**Uncharacterized protein (A0A3Q3A3Q2) in Gallus gallus**

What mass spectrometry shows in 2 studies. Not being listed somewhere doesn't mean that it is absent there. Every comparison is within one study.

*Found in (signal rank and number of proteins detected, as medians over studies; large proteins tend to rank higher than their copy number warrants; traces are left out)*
chondrogenic micromass culture: no. 3300 of 5900 (1 study)

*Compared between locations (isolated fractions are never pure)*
migrasomes (collagen) vs cell body [Gallus gallus embryo cells]: 4.1× higher (n=3)
migrasomes (trypsin) vs cell body [Gallus gallus embryo cells]: 3.6× higher (n=2)